Homo sapiens FAM49B, Protein FAM49B

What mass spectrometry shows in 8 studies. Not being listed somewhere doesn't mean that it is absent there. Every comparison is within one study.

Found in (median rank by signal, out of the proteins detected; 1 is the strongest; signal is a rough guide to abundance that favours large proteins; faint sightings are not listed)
- NALM-6 cells: #860 of 8100 (1 study)
- HGEK-16 gingival keratinocytes (Homo sapiens with Aggregatibacter aphrophilus with Aggregatibacter actinomycetemcomitans): #870 of 3300 (1 study)
- HGEK-16 gingival keratinocytes: #880 of 3100 (1 study)
- HGEK-16 gingival keratinocytes (Homo sapiens with Aggregatibacter actinomycetemcomitans): #990 of 3300 (1 study)
- HGEK-16 gingival keratinocytes (Homo sapiens with Aggregatibacter aphrophilus): #1000 of 3300 (1 study)
- T2 cells: #1300 of 4700 (1 study)
- gingiva: #980 of 1400 (1 study)
- brain microvascular endothelial cells: #2000 of 4400 (2 studies, 1800 to 2300)
- craniopharyngioma: #2300 of 5300 (1 study)
- iris: #1900 of 2800 (1 study)

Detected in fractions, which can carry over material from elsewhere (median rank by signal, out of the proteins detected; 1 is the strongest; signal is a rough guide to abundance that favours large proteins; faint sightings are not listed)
- brain microvascular endothelial cells, extracellular vesicles: #850 of 2900 (1 study)